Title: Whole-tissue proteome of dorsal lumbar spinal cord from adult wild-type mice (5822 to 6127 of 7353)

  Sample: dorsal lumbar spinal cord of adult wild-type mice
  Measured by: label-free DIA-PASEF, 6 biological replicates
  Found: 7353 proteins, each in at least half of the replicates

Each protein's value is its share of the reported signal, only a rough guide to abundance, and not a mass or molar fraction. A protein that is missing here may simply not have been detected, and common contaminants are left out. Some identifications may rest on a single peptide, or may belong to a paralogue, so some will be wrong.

Sufu: 9.7 ppm, found in 3 of 6; Msh2: 9.7 ppm; Ly6e: 9.7 ppm; Bche: 9.7 ppm; Tmem150c: 9.7 ppm; Chchd1: 9.7 ppm; Stard4: 9.7 ppm, found in 5 of 6; Kxd1: 9.7 ppm; Gtf3c1: 9.7 ppm; Rev3l: 9.7 ppm, found in 5 of 6; Dnal1: 9.7 ppm.
Eml3: 9.7 ppm; Epb41l4b: 9.7 ppm; Kctd21: 9.7 ppm; Inppl1: 9.6 ppm; Cwc22: 9.6 ppm; Kct2: 9.6 ppm; Ddx3y: 9.6 ppm, found in 5 of 6; Mthfsd: 9.6 ppm; Tnnt3: 9.6 ppm; Pon1: 9.6 ppm; Emilin2: 9.6 ppm.
Pitpnm3: 9.6 ppm; Tm7sf2: 9.6 ppm; Mrpl35: 9.6 ppm; Hpf1: 9.6 ppm; Anapc1: 9.6 ppm; Slitrk2: 9.6 ppm; Plppr2: 9.6 ppm; Myrip: 9.6 ppm; Plxdc1: 9.6 ppm; Uxt: 9.5 ppm, found in 4 of 6; Slc24a4: 9.5 ppm.
Dlc1: 9.5 ppm; Serac1: 9.5 ppm; Lyn: 9.5 ppm; Wdtc1: 9.5 ppm; Ttc9c: 9.5 ppm; Arhgef40: 9.5 ppm; Dcun1d4: 9.5 ppm; Slc4a7: 9.5 ppm; Aldh16a1: 9.5 ppm; Tmem168: 9.5 ppm; Tnfaip8: 9.5 ppm.
Pds5a: 9.5 ppm; Hif1an: 9.5 ppm; Ciao2b: 9.5 ppm; Sec14l1: 9.5 ppm, found in 5 of 6; Ulk2: 9.5 ppm; Phactr3: 9.5 ppm; Cuedc1: 9.5 ppm; Fbxo21: 9.5 ppm; Ano6: 9.5 ppm; Lsm3: 9.5 ppm; Ptprj: 9.5 ppm.
Anapc7: 9.5 ppm; Pcif1: 9.4 ppm; Ggh: 9.4 ppm; Szt2: 9.4 ppm; Fem1b: 9.4 ppm; Fadd: 9.4 ppm, found in 5 of 6; Cachd1: 9.4 ppm; Xpo4: 9.4 ppm; Mtss1: 9.4 ppm; Celf4/Celf6: 9.4 ppm, found in 5 of 6; Plekhh1: 9.4 ppm.
Stn1: 9.4 ppm; Ranbp10: 9.4 ppm; Arfrp1: 9.4 ppm; Tfip11: 9.4 ppm; Creg1: 9.4 ppm; H6pd: 9.4 ppm; Nyap2: 9.4 ppm; Azi2: 9.4 ppm; Tubg1: 9.4 ppm; Nprl3: 9.4 ppm; Ythdf2/Ythdf3: 9.3 ppm.
Git2: 9.3 ppm; Phf14: 9.3 ppm; Nes: 9.3 ppm; Polr2g: 9.3 ppm; Nptx2: 9.3 ppm; Shpk: 9.3 ppm; Nvl: 9.3 ppm; Syt4: 9.3 ppm; Rgma: 9.3 ppm; Gpc6: 9.3 ppm; Sh2d5: 9.3 ppm.
Sh3pxd2b: 9.3 ppm; Zfand5: 9.3 ppm; Mapk8ip2: 9.3 ppm; Gramd1a/Gramd1b: 9.2 ppm; Entpd6: 9.2 ppm; Sox10: 9.2 ppm; Srp19: 9.2 ppm; Abtb2: 9.2 ppm; Tmem88b: 9.2 ppm; Map3k12: 9.2 ppm; Gemin5: 9.2 ppm.
Sod3: 9.2 ppm; Dnajc12: 9.2 ppm; Ptgs1: 9.2 ppm; Epg5: 9.2 ppm; Tbl1xr1: 9.2 ppm; Unc5a: 9.2 ppm; Creg2: 9.2 ppm; Klhl36: 9.2 ppm, found in 5 of 6; Mctp1: 9.2 ppm; Siae: 9.2 ppm; Mettl25: 9.2 ppm, found in 4 of 6.
Bbs7: 9.2 ppm; Trmt6: 9.2 ppm; Pes1: 9.2 ppm, found in 5 of 6; Fmo1: 9.1 ppm; Rnf121: 9.1 ppm; Ngfr: 9.1 ppm; Ubqln4: 9.1 ppm; Papss2: 9.1 ppm; Iws1: 9.1 ppm; Sorcs1: 9.1 ppm; Tyw5: 9.1 ppm.
Tubgcp4: 9.1 ppm; Syt13: 9.1 ppm; Selenos: 9.1 ppm; Pot1: 9.1 ppm, found in 4 of 6; Tulp3: 9.1 ppm; Adgrb2: 9.1 ppm; Aph1b: 9.1 ppm, found in 3 of 6; Snx19: 9.1 ppm; Arid1b: 9.1 ppm, found in 5 of 6; Ddx47: 9.1 ppm; Ube2b: 9 ppm.
Megf8: 9 ppm; Mtif3: 9 ppm; Tp53rk: 9 ppm; Tnfrsf21: 9 ppm; Rtn2: 9 ppm; Fig4: 9 ppm; Dnph1: 9 ppm; Cul9: 9 ppm; Nxt2: 9 ppm; Metap1d: 9 ppm; Bmpr1a: 9 ppm.
Trim56: 9 ppm; Mrps18c: 9 ppm, found in 5 of 6; Gbp2: 9 ppm; Retreg1: 9 ppm; Cdc123: 9 ppm; Ift27: 8.9 ppm; Stag2: 8.9 ppm; Dcc: 8.9 ppm; Hmgn5: 8.9 ppm; Mrm1: 8.9 ppm; Las1l: 8.9 ppm.
Aasdhppt: 8.9 ppm; Brd3: 8.9 ppm; Vwa5b2: 8.9 ppm; Ntng1: 8.9 ppm; Kat7: 8.9 ppm; Itpr1/Itpr2/Itpr3: 8.9 ppm; Pex6: 8.9 ppm; Camta1: 8.9 ppm; Gtpbp8: 8.9 ppm; Gdap2: 8.9 ppm; Grm8: 8.8 ppm.
Stard3: 8.8 ppm, found in 5 of 6; Dcaf5: 8.8 ppm; Cd109: 8.8 ppm; Prrc1: 8.8 ppm; Tex10: 8.8 ppm; Adam9: 8.8 ppm; Dph7: 8.8 ppm; Smg9: 8.8 ppm; Kcnq3: 8.8 ppm; Ntng2: 8.8 ppm; Thoc1: 8.8 ppm.
Fen1: 8.8 ppm; Tspan4: 8.7 ppm; Fggy: 8.7 ppm; Snx13: 8.7 ppm; Sgce: 8.7 ppm; Kdm1a: 8.7 ppm; Mpzl1: 8.7 ppm, found in 5 of 6; Mpv17l: 8.7 ppm; Fam50a: 8.7 ppm; Timm17a: 8.7 ppm; Oard1: 8.7 ppm, found in 5 of 6.
Otulin: 8.7 ppm; Psd: 8.7 ppm; Mtmr12: 8.7 ppm; Mea1: 8.7 ppm; Kpna2: 8.7 ppm; Nelfb: 8.7 ppm; Nyap1: 8.7 ppm; Gng2: 8.7 ppm, found in 5 of 6; Washc3: 8.7 ppm; Gpr62: 8.7 ppm, found in 5 of 6; Rpusd3: 8.7 ppm.
Acvr1b: 8.7 ppm; Cfh: 8.7 ppm; Vldlr: 8.7 ppm; Ogfr: 8.7 ppm; Slain1: 8.7 ppm; Plcxd2: 8.7 ppm; Efna3: 8.7 ppm; Arap1: 8.7 ppm; Stag1/Stag2: 8.6 ppm; Jtb: 8.6 ppm, found in 5 of 6; Ptgis: 8.6 ppm.
Mrm2: 8.6 ppm; Wapl: 8.6 ppm; Shisa7: 8.6 ppm; Rnf213: 8.6 ppm; Ddx20: 8.6 ppm; Alg10b: 8.6 ppm; Gpx7: 8.6 ppm, found in 4 of 6; Foxo3: 8.6 ppm; Calca: 8.6 ppm; B3galnt1: 8.6 ppm; Rpia: 8.6 ppm.
Zfand1: 8.6 ppm; Bak1: 8.6 ppm; Ralgapa2: 8.6 ppm; Unk: 8.6 ppm; Sidt1: 8.6 ppm; Itgam: 8.6 ppm; Jph1: 8.6 ppm, found in 5 of 6; Dnaaf5: 8.6 ppm; Sugp1: 8.6 ppm; Gnl3l: 8.6 ppm; Man2b2: 8.5 ppm.
Pelp1: 8.5 ppm; Neurl4: 8.5 ppm; Spen: 8.5 ppm, found in 5 of 6; Zfyve21: 8.5 ppm; Ints11: 8.5 ppm; Raf1: 8.5 ppm; Sppl2b: 8.5 ppm; Hmbox1: 8.5 ppm; Morc3: 8.5 ppm; Ppm1j: 8.5 ppm; Plscr1: 8.5 ppm, found in 5 of 6.
Ankrd44: 8.5 ppm; Traf7: 8.5 ppm; Sytl5: 8.5 ppm; Shroom1: 8.5 ppm; Rragd: 8.5 ppm; Mbd3: 8.5 ppm; Efnb1: 8.5 ppm; Kctd10: 8.5 ppm; Spin1: 8.5 ppm; B4galnt1: 8.5 ppm; Brinp3: 8.5 ppm.
Mtrf1l: 8.4 ppm; Insyn2a: 8.4 ppm; Alg1: 8.4 ppm; Ttc4: 8.4 ppm; Megf10: 8.4 ppm; Xkr4: 8.4 ppm; Prorp: 8.4 ppm; Samd4a: 8.4 ppm; Ppp2r2b: 8.4 ppm; Slc39a11: 8.4 ppm; Pde11a: 8.4 ppm.
Qtrt2: 8.4 ppm; Cavin3: 8.4 ppm; Ahctf1: 8.4 ppm; Plxnb3: 8.4 ppm; Arhgef10l: 8.4 ppm; Cacul1: 8.4 ppm, found in 4 of 6; Tox3/Tox4: 8.4 ppm; Cldn5: 8.4 ppm; Ca7: 8.4 ppm, found in 5 of 6; Ctdnep1: 8.4 ppm; Nphs1: 8.4 ppm, found in 4 of 6.
Pomk: 8.4 ppm; Ap4m1: 8.4 ppm; Klhdc7a: 8.4 ppm; Kcnh1: 8.4 ppm; Nhlrc3: 8.4 ppm; Polr3c: 8.3 ppm; Galt: 8.3 ppm, found in 5 of 6; Ppp1r16b: 8.3 ppm; Ifitm10: 8.3 ppm; Ddx49: 8.3 ppm, found in 5 of 6; Ppp4r2: 8.3 ppm.
Tgfb1i1: 8.3 ppm, found in 5 of 6; Fndc10: 8.3 ppm; Trmt1: 8.3 ppm; Ssh2: 8.3 ppm; Ccdc50: 8.3 ppm; Glcci1: 8.3 ppm; Trim25: 8.3 ppm; Cbwd1: 8.3 ppm; Snx25: 8.2 ppm; Dcun1d5: 8.2 ppm; Tpbgl: 8.2 ppm.
Zdbf2: 8.2 ppm, found in 5 of 6; Mzt2: 8.2 ppm; Atg13: 8.2 ppm; Coq8b: 8.2 ppm; Cnot4: 8.2 ppm; Lypd1: 8.2 ppm; Parp4: 8.2 ppm; Spns1: 8.2 ppm, found in 5 of 6; Osbp2: 8.2 ppm.